# nnt proton-translocating NAD(P)(+) transhydrogenase, Xenopus tropicalis [B2GUE7]

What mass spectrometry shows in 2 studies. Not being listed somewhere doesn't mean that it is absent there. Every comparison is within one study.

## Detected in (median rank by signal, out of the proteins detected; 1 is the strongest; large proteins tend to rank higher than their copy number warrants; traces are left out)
* embryo | rank 150 of 1900 (1 study)
* back skin | rank 400 of 2100 (1 study)
* toe tip | rank 670 of 2300 (1 study)
* toe tip with claw | rank 1300 of 2100 (1 study)

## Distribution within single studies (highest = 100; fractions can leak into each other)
* back skin 100, toe tip 42, toe tip with claw 11

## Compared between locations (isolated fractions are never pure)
* clawless outer toe tips vs back skin, in Xenopus tropicalis: 2.3-fold lower (n=3)
* clawed inner toe tips vs back skin, in Xenopus tropicalis: 8.9-fold lower (n=3)